Rattus norvegicus Crmp1 (Dihydropyrimidinase-related protein 1) [Q62950]

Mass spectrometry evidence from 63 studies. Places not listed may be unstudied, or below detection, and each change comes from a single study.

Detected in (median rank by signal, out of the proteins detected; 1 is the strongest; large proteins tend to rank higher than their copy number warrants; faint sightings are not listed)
cortical neurons: no. 25 of 3300 (2 studies, 19 to 31)
trigeminal ganglion: no. 47 of 4800 (1 study)
medial amygdala: no. 55 of 4500 (1 study)
neocortex: no. 49 of 3300 (1 study)
medial prefrontal cortex: no. 60 of 4500 (1 study)
frontal cortex: no. 90 of 5800 (2 studies, 88 to 93)
nucleus accumbens: no. 97 of 5900 (2 studies, 96 to 98)
visual cortex: no. 59 of 1900 (1 study)
cerebellum molecular layer: no. 98 of 5100 (1 study)
hippocampus: no. 120 of 4000 (11 studies, middle half 83 to 160)
brain: no. 130 of 3200 (9 studies, middle half 79 to 260)
lateral septum: no. 140 of 3800 (1 study)
neurointermediate lobe of pituitary: no. 240 of 7400 (2 studies, 170 to 300)
cerebellar white matter: no. 210 of 4900 (1 study)
cerebral cortex: no. 210 of 3900 (1 study)
INS-1 cells: no. 250 of 5000 (1 study)
INS-1E cells: no. 290 of 6300 (2 studies, 220 to 360)
spinal cord: no. 310 of 6200 (3 studies, 200 to 1700)
retina: no. 130 of 690 (1 study)
oligodendrocyte precursor cells: no. 340 of 3400 (1 study)
INS-1 832/13 cells: no. 340 of 3200 (1 study)
cultured neuronal cells: no. 530 of 6300 (1 study)
heart primordium: no. 630 of 7200 (1 study)
PC12 cells: no. 490 of 3600 (3 studies, 220 to 590)
spinal dorsal horn: no. 390 of 1700 (1 study)
cardiomyocytes: no. 1000 of 5500 (1 study)
primitive heart tube: no. 1500 of 7100 (1 study)
bone marrow mesenchymal stromal cells: no. 1900 of 7300 (1 study)
cochlea: no. 1300 of 2000 (1 study)
RCS cells: no. 2000 of 3400 (1 study)
heart: no. 4600 of 6700 (1 study)

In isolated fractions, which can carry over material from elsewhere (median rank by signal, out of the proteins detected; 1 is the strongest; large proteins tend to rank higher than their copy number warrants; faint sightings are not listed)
hippocampus, synaptoneurosomes: no. 30 of 3800 (1 study)
cultured neurons, membranes: no. 28 of 2300 (1 study)
prefrontal cortex, cytosol: no. 44 of 1200 (2 studies, 38 to 51)
INS-1E cells, cytoplasm: no. 120 of 6800 (1 study)
prefrontal cortex, synaptosol: no. 47 of 850 (1 study)
frontal cortex, synaptosomes: no. 140 of 6700 (1 study)
striatum, membranes: no. 100 of 2400 (1 study)
prefrontal cortex, non-synaptic mitochondria: no. 69 of 960 (1 study)
cultured neuronal cells, culture medium: no. 150 of 2900 (1 study)
prefrontal cortex, synaptosomes: no. 130 of 1800 (1 study)
INS-1E cells, nucleus: no. 300 of 9300 (1 study)
hippocampus, synaptosomes: no. 150 of 2100 (1 study)
PC12 cells, culture medium: no. 260 of 1900 (1 study)
brain, synaptic vesicles: no. 580 of 2300 (2 studies, 400 to 760)
INS-1E cells, membranes: no. 1300 of 9300 (1 study)

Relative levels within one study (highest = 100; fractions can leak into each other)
brain 100, testis 1
fractions of INS-1E cells: cytoplasm 100, nucleus 62, whole 48, membranes 6

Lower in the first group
hearts of young Sprague-Dawley rats, males and females pooled | doxorubicin vs saline | 1.8× (n=6)

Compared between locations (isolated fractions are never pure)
Rattus norvegicus brain | synaptic vesicle fraction vs synaptosome fraction | 16× lower (n=3)
Rattus norvegicus | brain vs liver | 45× higher (n=3)
Rattus norvegicus INS-1E cells | cytoplasm vs total lysate | 1.6× higher (n=3)
Rattus norvegicus INS-1E cells | membrane fraction vs total lysate | 8.8× lower (n=3)